# EDNRA (Endothelin-1 receptor) in Homo sapiens

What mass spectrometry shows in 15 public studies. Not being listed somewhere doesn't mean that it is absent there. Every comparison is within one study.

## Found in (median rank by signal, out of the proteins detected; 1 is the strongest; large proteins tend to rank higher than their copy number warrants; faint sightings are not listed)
- temporal artery  #2400 of 4200 (1 study)
- iPSC-derived cardiac cells  #4400 of 6800 (1 study)
- iPSC-derived cardiomyocytes  #5200 of 8500 (2 studies, 3400 to 6900)

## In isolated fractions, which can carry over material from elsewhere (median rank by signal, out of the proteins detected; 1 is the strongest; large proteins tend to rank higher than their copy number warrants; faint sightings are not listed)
- amniotic fluid, extracellular vesicles  #1000 of 3400 (1 study)

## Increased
- DMAG-17 (3 days) vs untreated, in proliferative early-passage human IMR90 lung fibroblasts: 1.8-fold (n=3)
- day 34 vs day 22 of differentiation, in kidney organoids differentiated from human induced pluripotent stem cells: 2.6-fold (n=3)
- differentiation for 10 days vs undifferentiated, wild type, in human SH-SY5Y neuroblastoma cells: 2.5-fold (n=3)

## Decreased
- term vs second trimester gestation, in extracellular vesicles isolated from human amniotic fluid: 4.3-fold (n=6)
- large cell neuroendocrine carcinoma vs adenocarcinoma, in early-stage non-small cell lung cancer tumours: 1.4-fold (n=10)

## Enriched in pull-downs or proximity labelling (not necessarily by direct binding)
- anti-PD-L1 proximity biotinylation pull-down vs IgG1 isotype control, in streptavidin pull-downs of surface proximity-biotinylated proteins from human BLM melanoma cells: 3.1-fold (n=3)
- biotinylated glycoproteins vs non-biotinylated background, TECPR2 mutant cells, in cell surface of human 293T cells: quantified only in MUT surface (n=4)

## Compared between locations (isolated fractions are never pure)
- primary adipocytes vs stromal vascular fraction, in Homo sapiens: 3.3-fold lower (n=7)
- whole adipose tissue vs stromal vascular fraction, in Homo sapiens: 2.1-fold lower (n=7)

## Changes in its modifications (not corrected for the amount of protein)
- K109 ubiquitination (GlyGly on lysine) (P25101): serpinc1 overexpression vs control lentivirus, in human HepG2 cells stably transduced with lentivirus: 2.3-fold lower (n=3)
- T403 phosphorylation (P25101): 10% serum (10 min) vs untreated, in human cardiac myocytes (HCM) in culture: 40-fold lower (n=4)